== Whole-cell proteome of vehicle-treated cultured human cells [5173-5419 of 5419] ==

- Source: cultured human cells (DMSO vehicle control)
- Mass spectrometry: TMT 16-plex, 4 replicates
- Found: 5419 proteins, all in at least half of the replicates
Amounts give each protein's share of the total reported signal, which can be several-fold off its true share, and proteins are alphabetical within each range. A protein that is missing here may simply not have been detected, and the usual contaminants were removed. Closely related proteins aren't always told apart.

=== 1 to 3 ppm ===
{"gene": "ABL2", "protein_id": "P42684"}
{"gene": "ACTR6", "protein_id": "Q9GZN1"}
{"gene": "ADGRL3", "protein_id": "Q9HAR2"}
{"gene": "AGPAT2", "protein_id": "O15120"}
{"gene": "ALDH3B1", "protein_id": "P43353"}
{"gene": "ANKZF1", "protein_id": "Q9H8Y5"}
{"gene": "APPL1", "protein_id": "Q9UKG1"}
{"gene": "ARAF", "protein_id": "P10398"}
{"gene": "AREL1", "protein_id": "O15033"}
{"gene": "ARHGAP23", "protein_id": "Q9P227"}
{"gene": "ARHGEF40", "protein_id": "Q8TER5"}
{"gene": "ARPIN", "protein_id": "Q7Z6K5"}
{"gene": "ASAP1", "protein_id": "Q9ULH1"}
{"gene": "ASCC2", "protein_id": "Q9H1I8"}
{"gene": "ATG16L1", "protein_id": "Q676U5"}
{"gene": "ATP9B", "protein_id": "O43861"}
{"gene": "AURKB", "protein_id": "Q96GD4"}
{"gene": "BAG1", "protein_id": "Q99933"}
{"gene": "C5orf22", "protein_id": "Q49AR2"}
{"gene": "CAMSAP1", "protein_id": "Q5T5Y3"}
{"gene": "CARMIL1", "protein_id": "Q5VZK9"}
{"gene": "CASP6", "protein_id": "P55212"}
{"gene": "CD22", "protein_id": "P20273"}
{"gene": "CDCA2", "protein_id": "Q69YH5"}
{"gene": "CHM", "protein_id": "P24386"}
{"gene": "CHST10", "protein_id": "O43529"}
{"gene": "CHST15", "protein_id": "Q7LFX5"}
{"gene": "COA5", "protein_id": "Q86WW8"}
{"gene": "CTDP1", "protein_id": "Q9Y5B0"}
{"gene": "CTDSP1", "protein_id": "Q9GZU7"}
{"gene": "CYP2U1", "protein_id": "Q7Z449"}
{"gene": "CYTH3", "protein_id": "O43739"}
{"gene": "DCAKD", "protein_id": "Q8WVC6"}
{"gene": "DCTPP1", "protein_id": "Q9H773"}
{"gene": "DHX34", "protein_id": "Q14147"}
{"gene": "DNAJB4", "protein_id": "Q9UDY4"}
{"gene": "DSC2", "protein_id": "Q02487"}
{"gene": "DUSP12", "protein_id": "Q9UNI6"}
{"gene": "DVL2", "protein_id": "O14641"}
{"gene": "DXO", "protein_id": "O77932"}
{"gene": "FADS2", "protein_id": "O95864"}
{"gene": "FAM107B", "protein_id": "Q9H098"}
{"gene": "FAM120C", "protein_id": "Q9NX05"}
{"gene": "FAM76B", "protein_id": "Q5HYJ3"}
{"gene": "FBXO38", "protein_id": "Q6PIJ6"}
{"gene": "FDFT1", "protein_id": "P37268"}
{"gene": "FKBP15", "protein_id": "Q5T1M5"}
{"gene": "FLVCR1", "protein_id": "Q9Y5Y0"}
{"gene": "FOXRED2", "protein_id": "Q8IWF2"}
{"gene": "FREM2", "protein_id": "Q5SZK8"}
{"gene": "FURIN", "protein_id": "P09958"}
{"gene": "GAS2L1", "protein_id": "Q99501"}
{"gene": "GDAP2", "protein_id": "Q9NXN4"}
{"gene": "GPAM", "protein_id": "Q9HCL2"}
{"gene": "GPAT4", "protein_id": "Q86UL3"}
{"gene": "GRAMD1A", "protein_id": "Q96CP6"}
{"gene": "GRB10", "protein_id": "Q13322"}
{"gene": "GTF2H3", "protein_id": "Q13889"}
{"gene": "HAUS3", "protein_id": "Q68CZ6"}
{"gene": "HLTF", "protein_id": "Q14527"}
{"gene": "HOMER3", "protein_id": "Q9NSC5"}
{"gene": "HS3ST3B1", "protein_id": "Q9Y662"}
{"gene": "IFT81", "protein_id": "Q8WYA0"}
{"gene": "IQSEC2", "protein_id": "Q5JU85"}
{"gene": "ITGB2", "protein_id": "P05107"}
{"gene": "JPH1", "protein_id": "Q9HDC5"}
{"gene": "KCTD2", "protein_id": "Q14681"}
{"gene": "KHK", "protein_id": "P50053"}
{"gene": "KIF20B", "protein_id": "Q96Q89"}
{"gene": "KIF21A", "protein_id": "Q7Z4S6"}
{"gene": "KLHL26", "protein_id": "Q53HC5"}
{"gene": "KMT2D", "protein_id": "O14686"}
{"gene": "LIG3", "protein_id": "P49916"}
{"gene": "LPIN2", "protein_id": "Q92539"}
{"gene": "METTL15", "protein_id": "A6NJ78"}
{"gene": "MIOS", "protein_id": "Q9NXC5"}
{"gene": "MMP3", "protein_id": "P08254"}
{"gene": "MRPL42", "protein_id": "Q9Y6G3"}
{"gene": "MSL3", "protein_id": "Q8N5Y2"}
{"gene": "MTG1", "protein_id": "Q9BT17"}
{"gene": "MTMR6", "protein_id": "Q9Y217"}
{"gene": "MYO5A", "protein_id": "Q9Y4I1"}
{"gene": "NAA38", "protein_id": "Q9BRA0"}
{"gene": "NCAPG2", "protein_id": "Q86XI2"}
{"gene": "NDEL1", "protein_id": "Q9GZM8"}
{"gene": "NHEJ1", "protein_id": "Q9H9Q4"}
{"gene": "NIPA2", "protein_id": "Q8N8Q9"}
{"gene": "NME7", "protein_id": "Q9Y5B8"}
{"gene": "NOC3L", "protein_id": "Q8WTT2"}
{"gene": "NRCAM", "protein_id": "Q92823"}
{"gene": "OAS1", "protein_id": "P00973"}
{"gene": "OGT", "protein_id": "O15294"}
{"gene": "OLFML3", "protein_id": "Q9NRN5"}
{"gene": "PAK1", "protein_id": "Q13153"}
{"gene": "PCDH20", "protein_id": "Q8N6Y1"}
{"gene": "PCF11", "protein_id": "O94913"}
{"gene": "PDGFA", "protein_id": "P04085"}
{"gene": "PIBF1", "protein_id": "Q8WXW3"}
{"gene": "PIGX", "protein_id": "Q8TBF5"}
{"gene": "PIN4", "protein_id": "Q9Y237"}
{"gene": "PIP5K1C", "protein_id": "O60331"}
{"gene": "PITPNM3", "protein_id": "Q9BZ71"}
{"gene": "PLEKHA6", "protein_id": "Q9Y2H5"}
{"gene": "PLTP", "protein_id": "P55058"}
{"gene": "PNPLA8", "protein_id": "Q9NP80"}
{"gene": "POLD4", "protein_id": "Q9HCU8"}
{"gene": "POLR3A", "protein_id": "O14802"}
{"gene": "PPP1R12C", "protein_id": "Q9BZL4"}
{"gene": "PRKAG1", "protein_id": "P54619"}
{"gene": "PTER", "protein_id": "Q96BW5"}
{"gene": "RAB20", "protein_id": "Q9NX57"}
{"gene": "RBCK1", "protein_id": "Q9BYM8"}
{"gene": "RBM19", "protein_id": "Q9Y4C8"}
{"gene": "RFC1", "protein_id": "P35251"}
{"gene": "RFFL", "protein_id": "Q8WZ73"}
{"gene": "RNF10", "protein_id": "Q8N5U6"}
{"gene": "RPS6KA5", "protein_id": "O75582"}
{"gene": "S100P", "protein_id": "P25815"}
{"gene": "SCD", "protein_id": "O00767"}
{"gene": "SDK1", "protein_id": "Q7Z5N4"}
{"gene": "SEMA3F", "protein_id": "Q13275"}
{"gene": "SFT2D3", "protein_id": "Q587I9"}
{"gene": "SH3RF1", "protein_id": "Q7Z6J0"}
{"gene": "SHANK2", "protein_id": "Q9UPX8"}
{"gene": "SIPA1L1", "protein_id": "O43166"}
{"gene": "SLC30A6", "protein_id": "Q6NXT4"}
{"gene": "SLC43A1", "protein_id": "O75387"}
{"gene": "SLC5A6", "protein_id": "Q9Y289"}
{"gene": "SLU7", "protein_id": "O95391"}
{"gene": "SMARCD1", "protein_id": "Q96GM5"}
{"gene": "SNX13", "protein_id": "Q9Y5W8"}
{"gene": "SPATA20", "protein_id": "Q8TB22"}
{"gene": "SPATS2L", "protein_id": "Q9NUQ6"}
{"gene": "SPRED2", "protein_id": "Q7Z698"}
{"gene": "ST8SIA4", "protein_id": "Q92187"}
{"gene": "STK26", "protein_id": "Q9P289"}
{"gene": "STX11", "protein_id": "O75558"}
{"gene": "TAF1", "protein_id": "P21675"}
{"gene": "TAF5", "protein_id": "Q15542"}
{"gene": "TBC1D22B", "protein_id": "Q9NU19"}
{"gene": "TEX10", "protein_id": "Q9NXF1"}
{"gene": "THSD4", "protein_id": "Q6ZMP0"}
{"gene": "TIE1", "protein_id": "P35590"}
{"gene": "TMEM160", "protein_id": "Q9NX00"}
{"gene": "TMEM223", "protein_id": "A0PJW6"}
{"gene": "TNFAIP8", "protein_id": "O95379"}
{"gene": "TRADD", "protein_id": "Q15628"}
{"gene": "TRIM27", "protein_id": "P14373"}
{"gene": "TRIP4", "protein_id": "Q15650"}
{"gene": "TRMU", "protein_id": "O75648"}
{"gene": "TSEN2", "protein_id": "Q8NCE0"}
{"gene": "TUBGCP2", "protein_id": "Q9BSJ2"}
{"gene": "UBFD1", "protein_id": "O14562"}
{"gene": "UBR2", "protein_id": "Q8IWV8"}
{"gene": "UNC119", "protein_id": "Q13432"}
{"gene": "USP16", "protein_id": "Q9Y5T5"}
{"gene": "UTP15", "protein_id": "Q8TED0"}
{"gene": "VWA1", "protein_id": "Q6PCB0"}
{"gene": "WDR45", "protein_id": "Q9Y484"}
{"gene": "XRCC1", "protein_id": "P18887"}
{"gene": "ZFAND1", "protein_id": "Q8TCF1"}
{"gene": "ZHX3", "protein_id": "Q9H4I2"}
{"gene": "ZNF318", "protein_id": "Q5VUA4"}
{"gene": "ZNF451", "protein_id": "Q9Y4E5"}

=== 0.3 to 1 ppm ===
{"gene": "AASDHPPT", "accession": "Q9NRN7"}
{"gene": "ACOT4", "accession": "Q8N9L9"}
{"gene": "AMFR", "accession": "Q9UKV5"}
{"gene": "ANOS1", "accession": "P23352"}
{"gene": "ARL2BP", "accession": "Q9Y2Y0"}
{"gene": "BMPR1A", "accession": "P36894"}
{"gene": "C18orf21", "accession": "Q32NC0"}
{"gene": "CACHD1", "accession": "Q5VU97"}
{"gene": "CADM4", "accession": "Q8NFZ8"}
{"gene": "CEP135", "accession": "Q66GS9"}
{"gene": "CHAF1A", "accession": "Q13111"}
{"gene": "CHML", "accession": "P26374"}
{"gene": "CLCN6", "accession": "P51797"}
{"gene": "CLEC3B", "accession": "P05452"}
{"gene": "CNTNAP3", "accession": "Q9BZ76"}
{"gene": "COIL", "accession": "P38432"}
{"gene": "COP1", "accession": "Q8NHY2"}
{"gene": "CSRP2", "accession": "Q16527"}
{"gene": "DCTN5", "accession": "Q9BTE1"}
{"gene": "DCUN1D3", "accession": "Q8IWE4"}
{"gene": "DDX43", "accession": "Q9NXZ2"}
{"gene": "DHX40", "accession": "Q8IX18"}
{"gene": "DOCK10", "accession": "Q96BY6"}
{"gene": "EDC3", "accession": "Q96F86"}
{"gene": "ELF1", "accession": "P32519"}
{"gene": "FASTKD3", "accession": "Q14CZ7"}
{"gene": "FBXL4", "accession": "Q9UKA2"}
{"gene": "FBXO28", "accession": "Q9NVF7"}
{"gene": "FRMD4A", "accession": "Q9P2Q2"}
{"gene": "GFUS", "accession": "Q13630"}
{"gene": "GPC6", "accession": "Q9Y625"}
{"gene": "GPX3", "accession": "P22352"}
{"gene": "GTPBP1", "accession": "O00178"}
{"gene": "HELLS", "accession": "Q9NRZ9"}
{"gene": "IBTK", "accession": "Q9P2D0"}
{"gene": "INTS6", "accession": "Q9UL03"}
{"gene": "IRF9", "accession": "Q00978"}
{"gene": "KCTD21", "accession": "Q4G0X4"}
{"gene": "KNOP1", "accession": "Q1ED39"}
{"gene": "LIPH", "accession": "Q8WWY8"}
{"gene": "MAF1", "accession": "Q9H063"}
{"gene": "MCTP1", "accession": "Q6DN14"}
{"gene": "MGRN1", "accession": "O60291"}
{"gene": "MRM1", "accession": "Q6IN84"}
{"gene": "MTHFS", "accession": "P49914"}
{"gene": "MYO19", "accession": "Q96H55"}
{"gene": "MYO5C", "accession": "Q9NQX4"}
{"gene": "NAGPA", "accession": "Q9UK23"}
{"gene": "NISCH", "accession": "Q9Y2I1"}
{"gene": "NRBF2", "accession": "Q96F24"}
{"gene": "NSUN6", "accession": "Q8TEA1"}
{"gene": "OGFOD1", "accession": "Q8N543"}
{"gene": "PCSK5", "accession": "Q92824"}
{"gene": "PDE10A", "accession": "Q9Y233"}
{"gene": "PDK1", "accession": "Q15118"}
{"gene": "POLRMT", "accession": "O00411"}
{"gene": "PPP1R14B", "accession": "Q96C90"}
{"gene": "PPP1R21", "accession": "Q6ZMI0"}
{"gene": "PSMF1", "accession": "Q92530"}
{"gene": "PUDP", "accession": "Q08623"}
{"gene": "RND3", "accession": "P61587"}
{"gene": "SACS", "accession": "Q9NZJ4"}
{"gene": "SHPK", "accession": "Q9UHJ6"}
{"gene": "SLC4A11", "accession": "Q8NBS3"}
{"gene": "SLIT2", "accession": "O94813"}
{"gene": "SQLE", "accession": "Q14534"}
{"gene": "SRPX2", "accession": "O60687"}
{"gene": "TANC1", "accession": "Q9C0D5"}
{"gene": "TAOK2", "accession": "Q9UL54"}
{"gene": "TBCEL", "accession": "Q5QJ74"}
{"gene": "TEPSIN", "accession": "Q96N21"}
{"gene": "TFIP11", "accession": "Q9UBB9"}
{"gene": "TLE3", "accession": "Q04726"}
{"gene": "TMEM259", "accession": "Q4ZIN3"}
{"gene": "TOMM40L", "accession": "Q969M1"}
{"gene": "TSPAN13", "accession": "O95857"}
{"gene": "TUFT1", "accession": "Q9NNX1"}
{"gene": "TXNDC9", "accession": "O14530"}
{"gene": "USP28", "accession": "Q96RU2"}
{"gene": "VPS39", "accession": "Q96JC1"}
{"gene": "VPS72", "accession": "Q15906"}
{"gene": "ZFYVE27", "accession": "Q5T4F4"}

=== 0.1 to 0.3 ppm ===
{"symbol": "RAVER1", "accession": "Q8IY67"}